**C15H12orf43 – Chromosome 12 open reading frame 43 in Gallus gallus**

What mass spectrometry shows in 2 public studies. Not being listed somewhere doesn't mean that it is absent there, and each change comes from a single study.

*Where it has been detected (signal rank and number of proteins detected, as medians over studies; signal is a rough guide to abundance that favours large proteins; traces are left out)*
- midbrain | no. 3800 of 5800 (1 study)

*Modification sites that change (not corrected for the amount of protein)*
- S137 phosphorylation (A0A1L1RX41): chicken embryos (blastoderm); cold storage at 16 °C for 1 day vs fresh: 1.7x lower (n=3)
- S137 phosphorylation (A0A1L1RX41): chicken embryos (blastoderm); diapause (cold storage at 16 °C for about a week) vs fresh: 1.6x lower (n=3)
- S137 phosphorylation (A0A1L1RX41): chicken embryos (blastoderm); 4 h incubation at 37.8 °C vs diapause: 1.4x higher (n=3)